tgs4 – Probable diacyglycerol O-acyltransferase Tgs4 in Mycobacterium tuberculosis [P9WKC3]

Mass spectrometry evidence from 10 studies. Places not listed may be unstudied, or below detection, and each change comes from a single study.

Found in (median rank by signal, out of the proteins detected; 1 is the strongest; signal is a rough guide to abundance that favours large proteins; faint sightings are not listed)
- cultured cells	#690 of 2000 (10 studies, middle half 660 to 730)

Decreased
- Mycobacterium tuberculosis H37Ra cells grown in 7H9 medium with OADC; corramycin (0.125x MIC, 5 d) vs DMSO: 2.4× (n=4)
- cell pellets of Mycobacterium tuberculosis cultures; streptomycin and telaprevir vs streptomycin alone: 1.8× (n=3)